FMO1 – Flavin-containing monooxygenase 1 in Sus scrofa [P16549]

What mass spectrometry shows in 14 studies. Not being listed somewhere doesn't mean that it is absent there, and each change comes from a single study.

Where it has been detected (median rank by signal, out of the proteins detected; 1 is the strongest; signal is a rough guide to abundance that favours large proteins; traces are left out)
* liver — no. 25 of 1500 (1 study)
* bladder urothelium — no. 37 of 490 (1 study)
* liver — no. 100 of 3700 (2 studies, 29 to 180)
* lung — no. 210 of 4600 (1 study)
* kidney — no. 220 of 3300 (1 study)
* lung — no. 540 of 4200 (2 studies, 500 to 590)
* lung lower lobe — no. 620 of 3200 (1 study)
* lung upper lobe — no. 630 of 2900 (1 study)
* glomerulus — no. 540 of 1400 (1 study)
* endometrium — no. 1700 of 5100 (1 study)

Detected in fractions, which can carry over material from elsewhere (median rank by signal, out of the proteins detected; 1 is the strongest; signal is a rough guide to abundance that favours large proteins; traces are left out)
* liver, microsomes — no. 6 of 1000 (2 studies, 2 to 9)
* liver, microsomes — no. 200 of 1600 (1 study)

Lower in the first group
* postnatal day 28 vs adult — liver microsomes of Göttingen minipigs — 10-fold (n=4)
* postnatal day 7 vs adult — liver microsomes of Göttingen minipigs — 13-fold (n=4)
* postnatal day 3 vs adult — liver microsomes of Göttingen minipigs — 23-fold (n=4)
* postnatal day 1 vs adult — liver microsomes of Göttingen minipigs — 26-fold (n=4)
* gestational day 108 vs adult — liver microsomes of Göttingen minipigs — 19-fold (n=4)
* born to hyperglycemic mothers vs born to normoglycemic mothers — liver of 3-day-old wild-type piglets — 1.8-fold (n=9)